Cleavage and polyadenylation specificity factor subunit 3-I (CPSF73-I), Arabidopsis thaliana

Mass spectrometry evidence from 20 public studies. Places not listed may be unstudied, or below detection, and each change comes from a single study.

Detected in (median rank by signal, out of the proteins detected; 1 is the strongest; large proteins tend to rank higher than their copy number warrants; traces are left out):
- root [rank 1400 of 6600 (5 studies, 1200 to 2400)]
- seed [rank 2400 of 7800 (1 study)]
- shoot [rank 2200 of 6100 (2 studies, 1700 to 2800)]
- rosette [rank 2000 of 4600 (2 studies, 1200 to 2800)]
- embryo [rank 1300 of 1900 (1 study)]
- mature pollen [rank 2100 of 3700 (1 study)]
- seedling [rank 2800 of 5400 (5 studies, 2600 to 3300)]
- leaf [rank 2600 of 4300 (1 study)]
- cell suspension culture [rank 3200 of 4800 (1 study)]
- whole plant [rank 4600 of 7700 (2 studies, 2000 to 7100)]

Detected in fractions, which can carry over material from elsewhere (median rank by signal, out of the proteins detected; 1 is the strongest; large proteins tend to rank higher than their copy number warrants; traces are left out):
- seed, polysomes [rank 1600 of 6400 (1 study)]

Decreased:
- 48 h white light vs 0 h (etiolated), in whole seedlings of Arabidopsis thaliana Col-0 grown 3 days in the dark: 2.5x (n=3)
- 72 h white light vs 0 h (etiolated), in whole seedlings of Arabidopsis thaliana Col-0 grown 3 days in the dark: 2.8x (n=3)